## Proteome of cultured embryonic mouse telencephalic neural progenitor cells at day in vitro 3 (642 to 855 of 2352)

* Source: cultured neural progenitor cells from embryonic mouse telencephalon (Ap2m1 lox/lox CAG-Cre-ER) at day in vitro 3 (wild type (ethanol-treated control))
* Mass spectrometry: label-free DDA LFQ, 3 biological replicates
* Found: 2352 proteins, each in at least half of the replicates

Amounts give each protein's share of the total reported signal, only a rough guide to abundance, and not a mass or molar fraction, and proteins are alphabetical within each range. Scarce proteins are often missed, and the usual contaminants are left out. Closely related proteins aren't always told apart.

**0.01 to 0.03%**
* Acaa1a/Acaa1b (3-ketoacyl-CoA thiolase A, peroxisomal)
* Acat1 (Acetyl-CoA acetyltransferase, mitochondrial)
* Aco2 (Aconitate hydratase, mitochondrial)
* Acot7 (Cytosolic acyl coenzyme A thioester hydrolase)
* Acp1 (Low molecular weight phosphotyrosine protein phosphatase)
* Actl6a (Actin-like protein 6A)
* Adk (Adenosine kinase)
* Afg2a (ATPase family gene 2 protein homolog A)
* Ahsa1 (Activator of 90 kDa heat shock protein ATPase homolog 1)
* Aimp2 (Aminoacyl tRNA synthase complex-interacting multifunctional protein 2)
* Aldh2 (Aldehyde dehydrogenase, mitochondrial)
* Alyref (THO complex subunit 4)
* Ap1g1 (AP-1 complex subunit gamma-1)
* Ap2m1 (AP-2 complex subunit mu)
* Aprt (Adenine phosphoribosyltransferase)
* Arhgap1 (Rho GTPase-activating protein 1)
* Arid1a (AT-rich interactive domain-containing protein 1A)
* Arpc1b (Actin-related protein 2/3 complex subunit 1B)
* Asns (Asparagine synthetase [glutamine-hydrolyzing])
* Atxn2l (Ataxin-2-like protein)
* Bag6 (Large proline-rich protein BAG6)
* Btf3l4 (Transcription factor BTF3 homolog 4)
* Bub3 (Mitotic checkpoint protein BUB3)
* Bzw2 (eIF5-mimic protein 1)
* Capn2 (Calpain-2 catalytic subunit)
* Capza1 (F-actin-capping protein subunit alpha-1)
* Casp3 (Caspase-3)
* Cdc37 (Hsp90 co-chaperone Cdc37)
* Cdc5l (Cell division cycle 5-like protein)
* Cdk4 (Cyclin-dependent kinase 4)
* Cfl2 (Cofilin-2)
* Chordc1 (Cysteine and histidine-rich domain-containing protein 1)
* Ckap5 (Cytoskeleton-associated protein 5)
* Clip2 (CAP-Gly domain-containing linker protein 2)
* Cops2 (COP9 signalosome complex subunit 2)
* Cops3 (COP9 signalosome complex subunit 3)
* Cops5 (COP9 signalosome complex subunit 5)
* Coro1b (Coronin-1B)
* Cpsf6 (Cleavage and polyadenylation specificity factor subunit 6)
* Crabp1 (Cellular retinoic acid-binding protein 1)
* Crip2 (Cysteine-rich protein 2)
* Cs (Citrate synthase, mitochondrial)
* Ctsd (Cathepsin D)
* Cul4b (Cullin-4B)
* Cyfip1 (Cytoplasmic FMR1-interacting protein 1)
* Dcn (Decorin)
* Ddx21 (Nucleolar RNA helicase 2)
* Ddx39a (ATP-dependent RNA helicase DDX39A)
* Ddx46 (Probable ATP-dependent RNA helicase DDX46)
* Dek (Protein DEK)
* Dnaja1 (DnaJ homolog subfamily A member 1)
* Dnaja2 (DnaJ homolog subfamily A member 2)
* Dnmt1 (DNA (cytosine-5)-methyltransferase 1)
* Dock7 (Dedicator of cytokinesis protein 7)
* Dpp3 (Dipeptidyl peptidase 3)
* Dpysl4 (Dihydropyrimidinase-related protein 4)
* Edc4 (Enhancer of mRNA-decapping protein 4)
* Ehd1 (EH domain-containing protein 1)
* Eif1 (Eukaryotic translation initiation factor 1)
* Eif1ax/Eif1a (Eukaryotic translation initiation factor 1A, X-chromosomal)
* Eif3g (Eukaryotic translation initiation factor 3 subunit G)
* Eif3j1/Eif3j2 (Eukaryotic translation initiation factor 3 subunit J-A)
* Eif3k (Eukaryotic translation initiation factor 3 subunit K)
* Eif4a2 (Eukaryotic initiation factor 4A-II)
* Eif4g2 (Eukaryotic translation initiation factor 4 gamma 2)
* Eif4h (Eukaryotic translation initiation factor 4H)
* Elob (Elongin-B)
* FAM120A (Constitutive coactivator of PPAR-gamma-like protein 1)
* Farsa (Phenylalanine--tRNA ligase alpha subunit)
* Farsb (Phenylalanine--tRNA ligase beta subunit)
* Fau (Ubiquitin-like FUBI-ribosomal protein eS30 fusion protein)
* Fh (Fumarate hydratase, mitochondrial)
* Fxr1 (RNA-binding protein FXR1)
* Galk1 (Galactokinase)
* Gap43 (Neuromodulin)
* Get3 (ATPase GET3)
* Gfpt1 (Glutamine--fructose-6-phosphate aminotransferase [isomerizing] 1)
* Glod4 (Glyoxalase domain-containing protein 4)
* Glul (Glutamine synthetase)
* Gps1 (COP9 signalosome complex subunit 1)
* Grb2 (Growth factor receptor-bound protein 2)
* Gsk3b (Glycogen synthase kinase-3 beta)
* H1-1 (Histone H1.1)
* H1-5 (Histone H1.5)
* Hars1 (Histidine--tRNA ligase, cytoplasmic)
* Hip1 (Huntingtin-interacting protein 1)
* Hnrnph2 (Heterogeneous nuclear ribonucleoprotein H2)
* Hnrnpul1 (Heterogeneous nuclear ribonucleoprotein U-like protein 1)
* Hspa9 (Stress-70 protein, mitochondrial)
* Hspe1 (10 kDa heat shock protein, mitochondrial)
* Hyou1 (Hypoxia up-regulated protein 1)
* Ide (Insulin-degrading enzyme)
* Idh2 (Isocitrate dehydrogenase [NADP], mitochondrial)
* Ilk (Scaffold protein ILK)
* Ina (Alpha-internexin)
* Ints7 (Integrator complex subunit 7)
* Ipo9 (Importin-9)
* Iqgap1 (Ras GTPase-activating-like protein IQGAP1)
* Isoc1 (Isochorismatase domain-containing protein 1)
* Jpt2 (Jupiter microtubule associated homolog 2)
* Kif5c (Kinesin heavy chain isoform 5C)
* Klc1 (Kinesin light chain 1)
* Lima1 (LIM domain and actin-binding protein 1)
* Lsm8 (U6 snRNA-associated Sm-like protein LSm8)
* Lypla2 (Acyl-protein thioesterase 2)
* Map2k1 (Dual specificity mitogen-activated protein kinase kinase 1)
* Marcksl1 (MARCKS-related protein)
* Mat2a (S-adenosylmethionine synthase isoform type-2)
* Mta1 (Metastasis-associated protein MTA1)
* Mta2 (Metastasis-associated protein MTA2)
* Mtap (S-methyl-5'-thioadenosine phosphorylase)
* Mtrex (Exosome RNA helicase MTR4)
* Mvd (Diphosphomevalonate decarboxylase)
* Myg1 (MYG1 exonuclease)
* Naa15 (N-alpha-acetyltransferase 15, NatA auxiliary subunit)
* Naa50 (N-alpha-acetyltransferase 50)
* Napa (Alpha-soluble NSF attachment protein)
* Nbea (Neurobeachin)
* Ncapd2 (Condensin complex subunit 1)
* Ncbp1 (Nuclear cap-binding protein subunit 1)
* Nckap1 (Nck-associated protein 1)
* Nefm (Neurofilament medium polypeptide)
* Nfib (Nuclear factor 1 B-type)
* Nmral1 (NmrA-like family domain-containing protein 1)
* Nop58 (Nucleolar protein 58)
* Nsf (Vesicle-fusing ATPase)
* Nucb1 (Nucleobindin-1)
* Nup155 (Nuclear pore complex protein Nup155)
* Nup98 (Nuclear pore complex protein Nup98-Nup96)
* Oat (Ornithine aminotransferase, mitochondrial)
* Ogt (UDP-N-acetylglucosamine--peptide N-acetylglucosaminyltransferase 110 kDa subunit)
* P4ha1 (Prolyl 4-hydroxylase subunit alpha-1)
* Papss1 (Bifunctional 3'-phosphoadenosine 5'-phosphosulfate synthase 1)
* Pdap1 (28 kDa heat- and acid-stable phosphoprotein)
* Pdcd5 (Programmed cell death protein 5)
* Pdlim5 (PDZ and LIM domain protein 5)
* Pds5b (Sister chromatid cohesion protein PDS5 homolog B)
* Pea15 (Astrocytic phosphoprotein PEA-15)
* Pfdn2 (Prefoldin subunit 2)
* Pgls (6-phosphogluconolactonase)
* Pgm1 (Phosphoglucomutase-1)
* Pgm2 (Phosphopentomutase)
* Plaa (Phospholipase A-2-activating protein)
* Plec (Plectin)
* Pnp (Purine nucleoside phosphorylase)
* Prdx4 (Peroxiredoxin-4)
* Prdx5 (Peroxiredoxin-5, mitochondrial)
* Prkaca (cAMP-dependent protein kinase catalytic subunit alpha)
* Prkar2b (cAMP-dependent protein kinase type II-beta regulatory subunit)
* Prrc2c (Protein PRRC2C)
* Psmd5 (26S proteasome non-ATPase regulatory subunit 5)
* Psmd8 (26S proteasome non-ATPase regulatory subunit 8)
* Psmd9 (26S proteasome non-ATPase regulatory subunit 9)
* Psme3 (Proteasome activator complex subunit 3)
* Psph (Phosphoserine phosphatase)
* Puf60 (Poly(U)-binding-splicing factor PUF60)
* Rac1/Rac3/Rac2 (Ras-related C3 botulinum toxin substrate 1)
* Raly (RNA-binding protein Raly)
* Rbm25 (RNA-binding protein 25)
* Rcn2 (Reticulocalbin-2)
* Rnh1 (Ribonuclease inhibitor)
* Rnmt (mRNA cap guanine-N(7) methyltransferase)
* Rpl22 (Large ribosomal subunit protein eL22)
* Rpl23 (Large ribosomal subunit protein uL14)
* Rpl36 (Large ribosomal subunit protein eL36)
* Rps27l (Small ribosomal subunit protein eS27-like)
* Rtn4 (Reticulon-4)
* RTRAF (RNA transcription, translation and transport factor protein)
* Sarnp (SAP domain-containing ribonucleoprotein)
* Scrn1 (Secernin-1)
* Sec13 (Protein SEC13 homolog)
* Sephs1 (Selenide, water dikinase 1)
* Septin5 (Septin-5)
* Sf3a3 (Splicing factor 3A subunit 3)
* Sf3b5 (Splicing factor 3B subunit 5)
* Smap (Small acidic protein)
* Smarca4 (SWI/SNF-related matrix-associated actin-dependent regulator of chromatin subfamily A member 4)
* Smc1a (Structural maintenance of chromosomes protein 1A)
* Smc3 (Structural maintenance of chromosomes protein 3)
* Smc4 (Structural maintenance of chromosomes protein 4)
* Smu1 (WD40 repeat-containing protein SMU1)
* Snrnp40 (U5 small nuclear ribonucleoprotein 40 kDa protein)
* Snrpe (Small nuclear ribonucleoprotein E)
* Snu13 (NHP2-like protein 1)
* Sparc (SPARC)
* Spr (Sepiapterin reductase)
* Srsf9 (Serine/arginine-rich splicing factor 9)
* Stxbp1 (Syntaxin-binding protein 1)
* Tagln3 (Transgelin-3)
* Tbcb (Tubulin-folding cofactor B)
* Tbl1x (F-box-like/WD repeat-containing protein TBL1X)
* Tcea1 (Transcription elongation factor A protein 1)
* Tcerg1 (Transcription elongation regulator 1)
* Thop1 (Thimet oligopeptidase)
* Timm13 (Mitochondrial import inner membrane translocase subunit Tim13)
* Tjp1 (Tight junction protein 1)
* Ttll12 (Tubulin--tyrosine ligase-like protein 12)
* Twf1 (Twinfilin-1)
* Ubap2l (Ubiquitin-associated protein 2-like)
* Ube2d3/Ube2d2 (Ubiquitin-conjugating enzyme E2 D3)
* Ube2m (NEDD8-conjugating enzyme Ubc12)
* Ube3a (Ubiquitin-protein ligase E3A)
* Ubqln1 (Ubiquilin-1)
* Ubqln2 (Ubiquilin-2)
* Uchl3/Uchl4 (Ubiquitin carboxyl-terminal hydrolase isozyme L3)
* Usp14 (Ubiquitin carboxyl-terminal hydrolase 14)
* Usp7 (Ubiquitin carboxyl-terminal hydrolase 7)
* Usp9x (Ubiquitin carboxyl-terminal hydrolase 9X)
* Vps26b (Vacuolar protein sorting-associated protein 26B)
* Vps29 (Vacuolar protein sorting-associated protein 29)
* Xpnpep1 (Xaa-Pro aminopeptidase 1)
* Xpo5 (Exportin-5)
* Ythdf3 (YTH domain-containing family protein 3)
* Znf207 (BUB3-interacting and GLEBS motif-containing protein ZNF207)